**MSMEG_4064, Zinc-binding alcohol dehydrogenase in Mycolicibacterium smegmatis**

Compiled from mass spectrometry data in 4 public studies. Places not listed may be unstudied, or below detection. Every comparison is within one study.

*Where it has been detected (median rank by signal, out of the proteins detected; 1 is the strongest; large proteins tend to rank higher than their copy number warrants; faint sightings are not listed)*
cultured cells [#790 of 3600 (4 studies, 68 to 2300)]

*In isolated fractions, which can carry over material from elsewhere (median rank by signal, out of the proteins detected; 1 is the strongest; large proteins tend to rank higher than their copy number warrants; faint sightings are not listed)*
cultured cells, ribosomes [#270 of 3100 (1 study)]

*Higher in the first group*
zinc-limited vs zinc-replete medium, in Mycolicibacterium smegmatis mc2155 wild-type cultures: quantified only in WT zinc-limited (n=3)